== Gastric triacylglycerol lipase (LIPF), Homo sapiens [P07098] ==

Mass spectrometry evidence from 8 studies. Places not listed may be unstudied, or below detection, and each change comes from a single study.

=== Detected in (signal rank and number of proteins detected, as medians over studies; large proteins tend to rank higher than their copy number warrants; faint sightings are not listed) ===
• esophagus: rank 1400 of 5800 (3 studies, 240 to 2800)
• amniotic fluid: rank 940 of 1800 (1 study)

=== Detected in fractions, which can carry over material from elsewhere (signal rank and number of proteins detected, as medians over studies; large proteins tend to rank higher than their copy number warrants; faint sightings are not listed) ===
• stomach, ultrafiltrate below 10 kDa: rank 80 of 1700 (1 study)
• stomach, ultrafiltrate fraction (<10 kDa): rank 94 of 410 (1 study)
• gastric mucus, mucus: rank 280 of 970 (1 study)

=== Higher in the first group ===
• albumin-depleted amniotic fluid from pregnant women; about 31-33 weeks vs about 20 weeks of gestation: 5.6× (n=7)
• extracellular vesicles isolated from human amniotic fluid; term vs second trimester gestation: 13× (n=6)
• esophageal biopsies from humans; Barrett's esophagus vs normal esophagus: 12× (n=5)